**Homo sapiens GALM – Galactose mutarotase (entries 1 to 235 of 706)**

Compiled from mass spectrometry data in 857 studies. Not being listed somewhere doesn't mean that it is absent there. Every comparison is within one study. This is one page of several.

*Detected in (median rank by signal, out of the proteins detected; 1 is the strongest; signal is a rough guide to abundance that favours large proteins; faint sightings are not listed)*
* OPM-2 cells	no. 300 of 8100 (1 study)
* adrenal gland	no. 280 of 6300 (3 studies, 190 to 370)
* anterior lens capsule	no. 260 of 5500 (1 study)
* iPSC-derived macrophages	no. 340 of 4500 (4 studies, 140 to 740)
* germinal vesicle oocytes	no. 410 of 6000 (1 study)
* iPSC-derived microglia	no. 380 of 4800 (4 studies, 140 to 1500)
* C3A cells	no. 340 of 3400 (1 study)
* CD8+ T cell clones	no. 340 of 2800 (1 study)
* kidney tubulointerstitium	no. 550 of 6800 (1 study)
* monocyte-derived mature dendritic cells (Homo sapiens with Human alphaherpesvirus 2)	no. 420 of 3900 (1 study)
* monocyte-derived mature dendritic cells	no. 420 of 3900 (1 study)
* lens	no. 210 of 880 (2 studies, 160 to 250)
* monocyte-derived mature dendritic cells (Homo sapiens with Human alphaherpesvirus 1)	no. 440 of 3900 (1 study)
* mature monocyte-derived dendritic cells	no. 440 of 3800 (1 study)
* jejunal mucosa	no. 580 of 6400 (1 study)
* mature monocyte-derived dendritic cells (Homo sapiens with human herpesvirus 2)	no. 450 of 3800 (1 study)
* HepAD38 cells	no. 490 of 4400 (1 study)
* iris	no. 400 of 2800 (1 study)
* upper respiratory tract swabs (Homo sapiens with Severe acute respiratory syndrome coronavirus 2)	no. 270 of 1200 (1 study)
* kidney cortex	no. 520 of 4600 (2 studies, 370 to 680)
* jejunal enterocytes	no. 630 of 6200 (1 study)
* primary hepatocytes	no. 560 of 4900 (3 studies, 350 to 680)
* tear fluid	no. 420 of 2700 (6 studies, 380 to 610)
* kidney	no. 430 of 2700 (10 studies, middle half 270 to 600)
* LP-1 cells	no. 740 of 8100 (1 study)
* 2-cell embryo	no. 650 of 6100 (1 study)
* cartilage chondrocytes	no. 470 of 3100 (1 study)
* mature monocyte-derived dendritic cells (Homo sapiens with human herpesvirus 1)	no. 520 of 3800 (1 study)
* Caco-2 cells	no. 600 of 4900 (6 studies, 200 to 1700)
* epithelial cells	no. 460 of 2900 (1 study)
* microglia	no. 740 of 7200 (1 study)
* articular chondrocytes	no. 750 of 7200 (1 study)
* H441 cells	no. 780 of 7700 (2 studies, 620 to 940)
* HepG2 cells	no. 710 of 6200 (19 studies, middle half 560 to 900)
* seminal vesicle	no. 400 of 1800 (1 study)
* macrophages	no. 570 of 3600 (2 studies, 530 to 610)
* choroid plexus organoids	no. 770 of 6300 (1 study)
* colorectal adenoma	no. 720 of 5200 (2 studies, 700 to 740)
* kidney tubules	no. 720 of 5000 (1 study)
* CD4+ T cells	no. 890 of 7700 (3 studies, 510 to 4000)
* B cells	no. 720 of 4900 (2 studies, 410 to 1000)
* liver metastasis	no. 860 of 7000 (1 study)
* rectal cancer	no. 660 of 4000 (1 study)
* retinal pigment epithelium	no. 880 of 7100 (1 study)
* SeAx cells	no. 620 of 3500 (1 study)
* liver	no. 720 of 4700 (20 studies, middle half 610 to 970)
* prostate	no. 540 of 2500 (3 studies, 480 to 980)
* bronchoalveolar lavage fluid	no. 470 of 1900 (2 studies, 310 to 630)
* regulatory T cells	no. 610 of 3100 (1 study)
* activated CD4+ T cells	no. 640 of 3400 (1 study)
* CD4+CCR6+ T cells	no. 790 of 5000 (1 study)
* aortic valve	no. 690 of 3800 (1 study)
* CD8+ CAR-T cells	no. 900 of 6400 (1 study)
* monocyte-derived macrophages	no. 710 of 3900 (10 studies, middle half 420 to 1200)
* soleus muscle	no. 680 of 3600 (1 study)
* hepatic progenitor cells	no. 670 of 3400 (1 study)
* colon goblet cells	no. 960 of 6800 (1 study)
* OE19 cells	no. 670 of 3200 (1 study)
* vertebra	no. 890 of 5700 (1 study)
* T cells	no. 740 of 3900 (6 studies, 320 to 1500)
* memory T cells	no. 880 of 5500 (1 study)
* lymph node perfusate	no. 460 of 1500 (1 study)
* feces	no. 300 of 610 (1 study)
* ileum	no. 750 of 3500 (1 study)
* CD4+ CAR-T cells	no. 900 of 5100 (1 study)
* hepatocytes	no. 750 of 3500 (7 studies, 660 to 1600)
* tear fluid and conjunctival cells	no. 420 of 1100 (1 study)
* H460 cells	no. 1000 of 6500 (1 study)
* adrenal medulla	no. 650 of 2400 (1 study)
* CD8+ T cells	no. 680 of 2600 (3 studies, 570 to 1200)
* tubulointerstitium	no. 480 of 1300 (1 study)
* intestine	no. 660 of 2400 (2 studies, 500 to 810)
* differentiated neurons	no. 770 of 3200 (1 study)
* monocyte-derived dendritic cells	no. 640 of 2100 (1 study)
* lymphoma cell lines	no. 1300 of 9100 (1 study)
* thyroid gland	no. 890 of 4100 (2 studies, 720 to 1100)
* bile	no. 640 of 2000 (2 studies, 600 to 680)
* thoracic aorta	no. 1200 of 6800 (1 study)
* exocrine pancreas	no. 1100 of 5800 (2 studies, 1000 to 1200)
* small airway	no. 750 of 2600 (1 study)
* endometrium	no. 940 of 4000 (1 study)
* Caco-2 cells (Homo sapiens with Severe acute respiratory syndrome coronavirus 2)	no. 1100 of 5100 (4 studies, 970 to 1800)
* colon	no. 980 of 4300 (9 studies, middle half 850 to 1200)
* glomeruli	no. 950 of 4000 (2 studies, 780 to 1100)
* cerebral organoids	no. 1200 of 6100 (7 studies, 680 to 3800)
* lung adenocarcinoma cells	no. 1300 of 7100 (2 studies, 900 to 1600)
* kidney organoids	no. 950 of 3800 (2 studies, 760 to 1100)
* intestinal organoid monolayers (Homo sapiens with microbial community)	no. 1200 of 6300 (1 study)
* urinary bladder	no. 1100 of 4600 (1 study)
* lung airway cells	no. 610 of 1500 (1 study)
* duodenum	no. 610 of 1500 (1 study)
* carotid artery	no. 740 of 2200 (1 study)
* ocular surface	no. 640 of 1600 (1 study)
* Caki-2 cells	no. 920 of 3300 (1 study)
* colon mucosa	no. 990 of 3700 (4 studies, 820 to 1100)
* lung tumor	no. 1200 of 5700 (4 studies, 420 to 1700)
* olfactory mucosa	no. 940 of 3300 (1 study)
* dermal interstitial fluid	no. 590 of 1300 (1 study)
* 3D intestinal model (Homo sapiens with Entamoeba histolytica)	no. 600 of 1200 (1 study)
* trophectoderm-like cells	no. 1600 of 8600 (1 study)
* hepatocyte-like cells	no. 980 of 3300 (1 study)
* skull	no. 1200 of 5100 (1 study)
* THP-1 macrophages	no. 1200 of 4800 (8 studies, middle half 910 to 1800)
* hepatocyte spheroids	no. 980 of 3200 (3 studies, 430 to 1000)
* colorectal tumor	no. 1100 of 4000 (5 studies, 670 to 1500)
* liver spheroids	no. 1400 of 5900 (1 study)
* cancer-associated fibroblasts	no. 1400 of 6700 (2 studies, 1200 to 1700)
* air-liquid interface bronchial epithelial cultures (Homo sapiens with Rhinovirus C)	no. 780 of 1900 (1 study)
* conventional CD4+ T cells	no. 980 of 3000 (1 study)
* CD3+ T cells	no. 1000 of 3100 (1 study)
* carotid atherosclerotic plaque	no. 1200 of 4400 (1 study)
* skeletal muscle fibers	no. 940 of 2700 (2 studies, 520 to 1400)
* intestinal epithelial cell monolayers	no. 1300 of 5500 (1 study)
* bone marrow mesenchymal progenitor cells	no. 1100 of 3500 (1 study)
* Huh7 cells (Homo sapiens with MERS coronavirus)	no. 1500 of 6900 (1 study)
* honeycomb cyst airway	no. 1100 of 3500 (1 study)
* left atrium	no. 1300 of 5300 (1 study)
* ovary	no. 1100 of 3600 (2 studies, 910 to 1300)
* K562 cells	no. 1500 of 6000 (22 studies, middle half 1100 to 2400)
* high-grade glioma	no. 1300 of 4600 (1 study)
* circulating osteoprogenitor cells	no. 1000 of 2900 (1 study)
* myocardium	no. 1000 of 2800 (1 study)
* dermal fibroblasts	no. 1400 of 5800 (5 studies, 440 to 2800)
* nasal epithelium ALI culture	no. 1200 of 4300 (1 study)
* AsPC-1 cells	no. 1400 of 5300 (2 studies, 1300 to 1400)
* induced hepatocytes	no. 1500 of 5900 (1 study)
* lung	no. 1200 of 4000 (8 studies, middle half 1100 to 1300)
* induced regulatory T cells	no. 1100 of 3500 (1 study)
* naive T cells	no. 1400 of 5400 (1 study)
* pancreatic tumor	no. 1400 of 5100 (4 studies, 1200 to 2000)
* brain organoids (Homo sapiens with Oropouche virus)	no. 1400 of 5200 (1 study)
* MOLT-16 cells	no. 1100 of 3400 (1 study)
* thyroid	no. 900 of 2000 (2 studies, 770 to 1000)
* fibroblastic foci	no. 1000 of 2700 (1 study)
* heart left ventricle	no. 1300 of 4300 (4 studies, 910 to 1600)
* appendix	no. 900 of 2000 (1 study)
* blastocyst	no. 1500 of 5800 (1 study)
* pancreatic ductal adenocarcinoma xenograft (Homo sapiens with Mus musculus)	no. 1100 of 2800 (1 study)
* nasal epithelium ALI culture (Homo sapiens with Severe acute respiratory syndrome coronavirus 2)	no. 1300 of 4300 (1 study)
* ovarian tumor	no. 1700 of 7300 (3 studies, 1200 to 2000)
* cardiac organoids	no. 1500 of 5200 (2 studies)
* medulla oblongata	no. 1100 of 2900 (1 study)
* teratoma	no. 1200 of 3400 (1 study)
* MOLM-13 cells	no. 1600 of 5800 (3 studies, 990 to 2400)
* infrarenal aorta	no. 990 of 2300 (1 study)
* A549-hACE2 cells	no. 1700 of 6700 (1 study)
* urine	no. 920 of 2000 (5 studies, 590 to 1300)
* A549 cells	no. 1700 of 6400 (25 studies, middle half 1200 to 2400)
* LGG275 astrocytoma cells	no. 1500 of 5300 (1 study)
* right atrium	no. 1500 of 5200 (2 studies, 1500 to 1600)
* breast	no. 1600 of 5900 (3 studies, 1400 to 2500)
* skeletal muscle	no. 1200 of 3000 (9 studies, middle half 1000 to 1400)
* KM12C cells	no. 1800 of 6800 (1 study)
* metastatic pancreatic ductal adenocarcinoma tumor	no. 1800 of 7000 (1 study)
* MM.1S cells	no. 1600 of 5600 (8 studies, middle half 850 to 1900)
* A549 cells (Homo sapiens with Influenza A virus)	no. 1800 of 7100 (4 studies, 640 to 3600)
* colorectal cancer organoids	no. 1700 of 6200 (3 studies, 1300 to 2200)
* breast tumor	no. 1500 of 4900 (3 studies, 1000 to 1500)
* mesenchymal stem cells	no. 1900 of 7500 (1 study)
* transplanted colon organoids	no. 1500 of 4700 (1 study)
* hESC-derived organoids	no. 1900 of 7200 (1 study)
* A549-hACE2 cells (Homo sapiens with Severe acute respiratory syndrome coronavirus 2)	no. 1800 of 6700 (1 study)
* sonicate fluid	no. 960 of 1900 (2 studies, 490 to 1400)
* dental pulp stem cells	no. 1500 of 4400 (1 study)
* NB4 cells	no. 1600 of 4900 (2 studies, 360 to 2800)
* SW1463 cells	no. 2100 of 8600 (1 study)
* UMRC-2 cells	no. 1100 of 2400 (1 study)
* adipocytes	no. 1400 of 3700 (2 studies, 1100 to 1600)
* patient-derived tumoroids	no. 1800 of 6600 (1 study)
* HT-29 cells	no. 2100 of 8300 (4 studies, 1300 to 4000)
* HepaRG cells	no. 1100 of 2200 (3 studies, 1000 to 1100)
* 3D intestinal model	no. 750 of 1100 (1 study)
* VL-17A cells	no. 1800 of 6100 (1 study)
* LS174T cells	no. 1600 of 4700 (2 studies, 1400 to 1800)
* amniotic fluid	no. 960 of 1700 (2 studies, 900 to 1000)
* KMS-34 cells	no. 1600 of 4700 (1 study)
* mitral valve	no. 1300 of 3000 (1 study)
* Ewing sarcoma xenograft tumors (Homo sapiens with Mus musculus)	no. 1800 of 5600 (1 study)
* type 2 skeletal muscle fibers	no. 1000 of 1900 (1 study)
* tumor	no. 1900 of 6200 (1 study)
* pancreatic stroma	no. 1700 of 5300 (1 study)
* THP-1 cells (Homo sapiens with Mycobacterium marinum)	no. 1300 of 3100 (1 study)
* MV4-11 cells	no. 2000 of 6700 (5 studies, 1100 to 3600)
* intrahepatic cholangiocarcinoma cell lines	no. 1200 of 2700 (1 study)
* Huh7 cells (Homo sapiens with SARS coronavirus)	no. 1900 of 6500 (1 study)
* granulosa cells	no. 1600 of 4600 (3 studies, 1200 to 2200)
* MRC-5 cells	no. 1900 of 5900 (1 study)
* HEK293A cells	no. 1600 of 4400 (1 study)
* iPSC-derived retinal pigment epithelium	no. 2100 of 7600 (1 study)
* GP2d cells	no. 1900 of 6200 (1 study)
* colon organoids	no. 1400 of 3300 (3 studies, 630 to 3600)
* femoral artery	no. 1500 of 3600 (1 study)
* lymph node	no. 1100 of 2000 (1 study)
* Flp-In T-REx 293 cells	no. 2200 of 8300 (1 study)
* brainstem	no. 1600 of 4000 (1 study)
* ovarian carcinoma	no. 1600 of 4400 (1 study)
* A549-ACE2 cells (Homo sapiens with Severe acute respiratory syndrome-related coronavirus)	no. 1900 of 5700 (1 study)
* placenta barrier model	no. 2100 of 7000 (1 study)
* pancreatic cancer cell lines	no. 1500 of 3500 (1 study)
* left ventricle myocardium	no. 1300 of 2700 (2 studies, 1000 to 1600)
* stem cell-derived cardiomyocyte aggregates	no. 1600 of 4000 (1 study)
* glioblastoma	no. 2300 of 8300 (2 studies, 1900 to 2700)
* HFFF2 cells (Homo sapiens with Human betaherpesvirus 5)	no. 2100 of 6800 (1 study)
* pancreatic duct-like organoids	no. 1800 of 5200 (2 studies, 1000 to 2600)
* subcutaneous adipose tissue	no. 1500 of 3600 (2 studies, 1000 to 2100)
* pancreas	no. 1300 of 2600 (6 studies, 100 to 2300)
* tumor-associated macrophages	no. 1700 of 4700 (2 studies, 180 to 3300)
* midbrain organoids	no. 2000 of 6300 (1 study)
* semen	no. 1100 of 1800 (1 study)
* pancreatic tumor epithelium	no. 1400 of 3200 (1 study)
* synovial fibroblasts	no. 2000 of 6000 (1 study)
* RPMI-8226 cells	no. 2000 of 6200 (2 studies)
* naive pluripotent stem cells	no. 1700 of 4300 (1 study)
* glomerulus	no. 1100 of 1900 (3 studies, 400 to 1200)
* tumor interstitial fluid	no. 1200 of 2200 (1 study)
* Huh7 cells	no. 2200 of 7500 (8 studies, middle half 1700 to 3000)
* synovial membrane	no. 2200 of 7000 (1 study)
* chronic lymphocytic leukemia cells	no. 1600 of 3800 (3 studies)
* CD34+ hematopoietic stem/progenitor cells	no. 2200 of 7000 (1 study)
* visceral adipose tissue	no. 1000 of 1600 (1 study)
* trophoblast stem cells	no. 1900 of 5200 (2 studies, 1700 to 2100)
* skin fibroblasts	no. 1700 of 4300 (4 studies, 1200 to 2000)
* right atrial appendage	no. 1700 of 3900 (1 study)
* epithelium overlying fibroblastic foci	no. 1300 of 2500 (1 study)
* H1299 cells	no. 2300 of 7500 (2 studies, 1200 to 3400)
* enteroids	no. 2100 of 6300 (1 study)
* KM12 cells	no. 2000 of 5500 (2 studies, 1100 to 2900)
* MRC-5 cells (Homo sapiens with Simian adenovirus Y25 with Severe acute respiratory syndrome coronavirus 2)	no. 2100 of 5900 (1 study)
* HFFF2 cells	no. 2200 of 6700 (1 study)
* PEER cells	no. 1600 of 3400 (1 study)
* platelets	no. 1700 of 3800 (2 studies, 1400 to 2000)
* iPSC-derived midbrain dopaminergic neurons	no. 2300 of 6800 (2 studies, 2000 to 2500)
* iPSC-derived midbrain progenitor cells	no. 2200 of 6700 (1 study)
* AML cells	no. 2200 of 6200 (2 studies, 1800 to 2500)
* HEK293 Flp-In cells	no. 2500 of 8400 (1 study)